**Sus scrofa Myelin P2 protein (PMP2)**

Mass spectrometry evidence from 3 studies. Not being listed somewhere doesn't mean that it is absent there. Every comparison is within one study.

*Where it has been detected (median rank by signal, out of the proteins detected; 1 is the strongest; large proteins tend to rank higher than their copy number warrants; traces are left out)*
longissimus dorsi muscle — #1100 of 5100 (1 study)
right atrium — #1400 of 5200 (1 study)
cerebral cortex — #1300 of 4600 (1 study)
caudate nucleus — #1800 of 5100 (1 study)
left atrium — #1900 of 5200 (1 study)